Title: Pseudomonas putida PP_4268 – Nucleoid-associated protein PP_4268 [Q88F31]

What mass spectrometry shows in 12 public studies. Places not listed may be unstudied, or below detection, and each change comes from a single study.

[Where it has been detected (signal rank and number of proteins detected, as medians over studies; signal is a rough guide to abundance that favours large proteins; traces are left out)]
  cultured cells [rank 910 of 2000 (12 studies, middle half 720 to 1100)]

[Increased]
  2 g/L isoprenol vs glucose — Pseudomonas putida KT2440 wild-type cells carrying plasmid pTE518 — 2.1-fold (n=2)
  CRISPRi of PP_0226, PP_2339, PP_3365 vs control strain — Pseudomonas putida KT2440 cultures — 2.2-fold (n=3)

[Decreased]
  acetate vs glucose as carbon source — Pseudomonas putida KT2440 wild-type strain cultures — 1.5-fold (n=3)
  glucose with acetate vs glucose alone — Pseudomonas putida KT2440 wild-type strain cultures — 2-fold (n=3)
  CRISPRi PP_0814+PP_0815+PP_1506 vs control strain — Pseudomonas putida KT2440 CRISPRi strains engineered for isoprenol production — 1.6-fold (n=3)
  50 uM PQQ vs DMSO, start-phase culture — Pseudomonas putida KT2440 cells — 1.8-fold (n=4)